== GALT Galactose-1-phosphate uridylyltransferase, Homo sapiens (entries 1 to 191 of 383) ==

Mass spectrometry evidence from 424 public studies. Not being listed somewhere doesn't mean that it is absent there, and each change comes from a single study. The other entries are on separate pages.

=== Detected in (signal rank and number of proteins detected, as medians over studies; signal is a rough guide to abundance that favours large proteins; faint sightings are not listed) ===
• liver: no. 840 of 4700 (19 studies, middle half 720 to 1000)
• hepatocytes: no. 820 of 3500 (7 studies, 600 to 1500)
• primary hepatocytes: no. 1000 of 4900 (3 studies, 660 to 1100)
• ACH-3P cells: no. 760 of 2600 (1 study)
• jejunal mucosa: no. 1300 of 6400 (1 study)
• kidney tubules: no. 1200 of 5000 (1 study)
• CD8+ T cells: no. 770 of 2100 (1 study)
• memory T cells: no. 1300 of 5500 (1 study)
• choroid plexus organoids: no. 1400 of 6300 (1 study)
• JeKo-1 cells: no. 1400 of 5500 (1 study)
• jejunal enterocytes: no. 1600 of 6200 (1 study)
• prostate: no. 1400 of 4700 (2 studies)
• skin-derived mast cells: no. 1300 of 4100 (1 study)
• naive T cells: no. 1600 of 5400 (1 study)
• 2-cell embryo: no. 1600 of 6100 (1 study)
• prostate cancer organoids: no. 1800 of 7100 (1 study)
• tear fluid: no. 1200 of 3100 (4 studies, 1200 to 1500)
• liver spheroids: no. 1700 of 5900 (1 study)
• spleen: no. 1200 of 3200 (1 study)
• colorectal tumor: no. 2200 of 10000 (1 study)
• hepatocyte spheroids: no. 1300 of 3200 (3 studies, 1200 to 1300)
• liver microtissues: no. 820 of 1300 (1 study)
• neutrophils: no. 1200 of 2900 (3 studies, 910 to 2200)
• articular chondrocytes: no. 2000 of 7200 (1 study)
• epidermis: no. 1200 of 2400 (2 studies, 1100 to 1300)
• HepaRG cells: no. 1200 of 2200 (2 studies, 980 to 1300)
• EBC-1 cells: no. 2100 of 7100 (1 study)
• B cells: no. 1800 of 4400 (2 studies, 680 to 2900)
• monocytes: no. 1500 of 3100 (2 studies, 880 to 2100)
• heart left ventricle: no. 2000 of 5500 (3 studies, 1900 to 2900)
• exocrine pancreas: no. 2100 of 5800 (2 studies, 2000 to 2100)
• jejunal enteroids: no. 2300 of 6700 (1 study)
• pancreas: no. 2200 of 6200 (3 studies, 1600 to 2500)
• sperm: no. 2300 of 6800 (2 studies, 2200 to 2500)
• nasal mucosa: no. 1800 of 4000 (1 study)
• naive B cells: no. 1600 of 3300 (2 studies, 610 to 2600)
• conventional CD4+ T cells: no. 1500 of 3000 (1 study)
• blood neutrophils: no. 1800 of 4000 (7 studies, 1400 to 2300)
• intestine: no. 1400 of 2600 (1 study)
• T cells: no. 1600 of 3000 (3 studies, 620 to 2400)
• skin mast cells: no. 1600 of 2900 (1 study)
• regulatory T cells: no. 1600 of 3100 (1 study)
• kidney: no. 1900 of 4500 (3 studies, 1300 to 3800)
• Ramos cells: no. 2400 of 6800 (1 study)
• right ventricle myocardium: no. 1500 of 2600 (1 study)
• adipose tissue mast cells: no. 1600 of 3000 (1 study)
• skin tumor: no. 2400 of 6500 (1 study)
• AML cells: no. 2300 of 6000 (3 studies, 1600 to 4000)
• left ventricle: no. 2100 of 5000 (5 studies, 1900 to 3100)
• head and neck squamous cell carcinoma tumor: no. 2900 of 9200 (1 study)
• myocardium: no. 1600 of 2800 (1 study)
• CD4+CCR6+ T cells: no. 2200 of 5000 (1 study)
• organotypic epidermis: no. 2500 of 6700 (1 study)
• rectal cancer: no. 2000 of 4000 (1 study)
• kidney organoids: no. 2000 of 4200 (1 study)
• colon goblet cells: no. 2600 of 6800 (1 study)
• pancreatic neuroendocrine neoplasm: no. 2600 of 7000 (1 study)
• colon organoids: no. 2700 of 7500 (1 study)
• right atrium: no. 2300 of 5200 (2 studies, 2200 to 2400)
• induced hepatocytes: no. 2400 of 5900 (1 study)
• melanoma tumor: no. 1700 of 2700 (1 study)
• mobilized peripheral blood CD34+ cells: no. 2900 of 8300 (1 study)
• leukemic stem/progenitor cells: no. 2900 of 7800 (1 study)
• stem cell-derived cardiomyocyte aggregates: no. 2000 of 4000 (1 study)
• LS1034 cells: no. 2900 of 7900 (1 study)
• tonsil: no. 2300 of 5000 (1 study)
• WM239A cells: no. 2800 of 7200 (1 study)
• left ventricle myocardium: no. 1700 of 2800 (1 study)
• SK-OV-3 cells: no. 2200 of 4400 (2 studies, 1900 to 2500)
• KURAMOCHI cells: no. 2300 of 5100 (1 study)
• intestinal epithelial cell monolayers: no. 2400 of 5500 (1 study)
• left atrium: no. 2400 of 5300 (1 study)
• LX-2 cells: no. 2800 of 7300 (2 studies, 2600 to 3100)
• kidney cortex: no. 2300 of 4600 (2 studies, 2100 to 2400)
• kidney tubulointerstitium: no. 2800 of 6800 (1 study)
• intestinal organoid monolayers (Homo sapiens with microbial community): no. 2700 of 6300 (1 study)
• lentoid bodies: no. 3200 of 8700 (1 study)
• low-density neutrophils: no. 1900 of 3100 (1 study)
• skull: no. 2200 of 4200 (2 studies, 1400 to 3000)
• ileum: no. 2000 of 3500 (1 study)
• CD3+ T cells: no. 1900 of 3100 (1 study)
• synovial fibroblasts: no. 2700 of 6000 (1 study)
• aortic valve: no. 2100 of 3800 (1 study)
• gingival crevicular fluid (Homo sapiens with microbial community): no. 1700 of 2500 (1 study)
• thyroid gland: no. 2200 of 4100 (2 studies, 2000 to 2400)
• liver metastasis: no. 2900 of 7000 (1 study)
• lung: no. 2700 of 5800 (5 studies, 1800 to 4000)
• HCC1937 cells: no. 2200 of 4100 (1 study)
• MDA-MB-231 cells: no. 3200 of 8200 (6 studies, 2900 to 4400)
• platelets: no. 2100 of 3500 (4 studies, 2000 to 2200)
• BT-474 cells: no. 3200 of 8000 (2 studies, 2600 to 3800)
• endothelial colony forming cells: no. 3300 of 8300 (1 study)
• skull bone marrow: no. 2400 of 4300 (1 study)
• Caco-2 cells: no. 2600 of 5200 (3 studies, 1300 to 3700)
• THP-1 macrophages: no. 2600 of 4900 (5 studies, 2000 to 4400)
• transplanted colon organoids: no. 2500 of 4700 (1 study)
• CD4+ CAR-T cells: no. 2700 of 5100 (1 study)
• enteroids: no. 3000 of 6300 (1 study)
• interventricular septum: no. 2800 of 5400 (1 study)
• pancreatic stellate cells: no. 2400 of 4200 (1 study)
• cerebral organoids: no. 3200 of 7200 (4 studies, 1300 to 3800)
• meninges: no. 2100 of 3100 (1 study)
• placental villi (Homo sapiens with Zika virus): no. 2100 of 3200 (1 study)
• colon: no. 2600 of 4600 (4 studies, 1900 to 4700)
• hepatic progenitor cells: no. 2200 of 3400 (1 study)
• peripheral blood mononuclear cells: no. 3000 of 6100 (4 studies, 2700 to 3500)
• hepatocyte-like cells: no. 2200 of 3300 (1 study)
• CD34+ hematopoietic stem/progenitor cells: no. 3200 of 7000 (1 study)
• frontal cortex: no. 2900 of 5500 (2 studies, 1900 to 3800)
• honeycomb cyst airway: no. 2300 of 3500 (1 study)
• A431 cells: no. 2600 of 4400 (1 study)
• pancreatic islets: no. 2700 of 4700 (3 studies, 2400 to 3100)
• BeWo b30 cells: no. 2500 of 4000 (1 study)
• bone marrow plasma cells: no. 2700 of 4900 (2 studies, 1500 to 4000)
• adrenal gland: no. 3300 of 6900 (2 studies, 1800 to 4700)
• pancreatic duct-like organoids: no. 2800 of 5200 (2 studies)
• SK-MEL-28 cells: no. 4100 of 11000 (1 study)
• MDA-MB-468 cells: no. 3700 of 8800 (2 studies, 3600 to 3700)
• OCI-AML3 cells: no. 2600 of 4300 (1 study)
• germinal vesicle oocytes: no. 3100 of 6000 (1 study)
• SKOV3-IP1 cells: no. 3200 of 6300 (1 study)
• Caco-2 cells (Homo sapiens with Severe acute respiratory syndrome coronavirus 2): no. 2900 of 5100 (2 studies, 2600 to 3100)
• VCaP cells: no. 3200 of 6300 (2 studies)
• LNCaP cells: no. 3600 of 7700 (2 studies, 3500 to 3600)
• colorectal cancer organoids: no. 3200 of 6300 (2 studies, 2500 to 4000)
• femoral artery: no. 2500 of 3600 (1 study)
• NB4 cells: no. 2500 of 3800 (1 study)
• breast tumor: no. 2900 of 4900 (3 studies, 2000 to 4400)
• right atrial appendage: no. 2600 of 3900 (1 study)
• NCI-H292 cells: no. 3200 of 6000 (1 study)
• metastatic pancreatic ductal adenocarcinoma tumor: no. 3400 of 7000 (1 study)
• THP-1 cells: no. 3000 of 5100 (9 studies, middle half 1900 to 3500)
• patient-derived tumoroids: no. 3400 of 6600 (1 study)
• mesangial cells: no. 3500 of 6800 (1 study)
• T-ALL cells: no. 3700 of 7500 (1 study)
• cerebral cortex: no. 3300 of 6100 (2 studies, 3000 to 3700)
• melanoma: no. 3700 of 7300 (3 studies, 2500 to 4900)
• colon mucosa: no. 2900 of 4600 (2 studies)
• liver endothelial cells: no. 3900 of 8400 (1 study)
• mammary xenograft tumor (Homo sapiens with Mus musculus): no. 3900 of 8100 (1 study)
• MV4-11 cells: no. 3700 of 7400 (3 studies, 2800 to 4300)
• pelvis: no. 3200 of 5400 (1 study)
• DU145 cells: no. 3400 of 6200 (2 studies, 3100 to 3800)
• exocrine pancreas parenchyma: no. 3400 of 5900 (1 study)
• EGI-1 cells: no. 3300 of 5800 (1 study)
• dermal fibroblasts: no. 3300 of 5700 (3 studies, 3300 to 4500)
• vertebra: no. 3300 of 5700 (1 study)
• TEX cells: no. 3600 of 6800 (1 study)
• iPSC-derived cardiomyocytes: no. 3600 of 6500 (3 studies, 3200 to 6000)
• microglia: no. 3700 of 7200 (1 study)
• OV81.2 cells: no. 3700 of 7200 (1 study)
• skin organoid epidermis: no. 3800 of 7100 (1 study)
• placenta barrier model: no. 3700 of 7000 (1 study)
• iPSC-derived retinal pigment epithelium: no. 3900 of 7600 (1 study)
• monocyte-derived macrophages: no. 3400 of 5800 (4 studies, 3000 to 3700)
• skin: no. 3200 of 5200 (1 study)
• U2OS cells: no. 4000 of 8000 (4 studies, 3500 to 5600)
• CD8+ CAR-T cells: no. 3600 of 6400 (1 study)
• THP-1 cells (Homo sapiens with Semliki Forest virus): no. 3200 of 4900 (1 study)
• synovial membrane: no. 3800 of 7000 (1 study)
• MM.1S cells: no. 3600 of 6400 (6 studies, 3200 to 5100)
• KM12C cells: no. 3700 of 6800 (1 study)
• bone marrow mesenchymal stromal cells: no. 3500 of 5800 (1 study)
• brain: no. 3200 of 4900 (2 studies, 3000 to 3300)
• Panc 10.05 cells: no. 3400 of 5500 (1 study)
• skin fibroblasts: no. 3900 of 7300 (2 studies, 2700 to 5100)
• granulosa cells: no. 3300 of 5200 (2 studies, 2800 to 3800)
• 22Rv1 cells: no. 3200 of 5100 (1 study)
• glioblastoma: no. 4200 of 8300 (2 studies, 4000 to 4400)
• luminal progenitor cells: no. 3500 of 5800 (1 study)
• Huh7 cells: no. 4100 of 8200 (5 studies, 2800 to 5100)
• lung endothelial cells: no. 4200 of 8500 (1 study)
• MEG-01 cells: no. 3900 of 7300 (2 studies, 3700 to 4200)
• vertebra bone marrow: no. 3400 of 5400 (1 study)
• thoracic aorta: no. 3800 of 6800 (1 study)
• stem cell-derived islets: no. 3200 of 4700 (1 study)
• iPSC-derived macrophages: no. 4000 of 7200 (2 studies, 3500 to 4400)
• OPM-2 cells: no. 4200 of 8100 (1 study)
• A549 cells (Homo sapiens with Simian adenovirus Y25 with Severe acute respiratory syndrome coronavirus 2): no. 3700 of 6400 (1 study)
• A-498 cells: no. 4000 of 7400 (1 study)
• cancer-associated fibroblasts: no. 3800 of 6700 (2 studies, 3400 to 4300)
• iPSC-derived myoblasts: no. 3600 of 5700 (1 study)
• pelvis bone marrow: no. 3500 of 5500 (1 study)
• brain organoids (Homo sapiens with Oropouche virus): no. 3400 of 5200 (1 study)
• blood outgrowth endothelial cells: no. 4300 of 8300 (1 study)
• bronchial epithelial cells: no. 3500 of 5500 (1 study)
• bronchial epithelial cells (Homo sapiens with Severe acute respiratory syndrome coronavirus 2): no. 3500 of 5400 (1 study)
• HepG2 cells: no. 4300 of 8000 (10 studies, middle half 3500 to 5000)
• cardiac organoids: no. 3900 of 6600 (1 study)
• pericytes: no. 3900 of 6500 (1 study)
• ovarian tumor: no. 4200 of 7300 (3 studies, 3300 to 4800)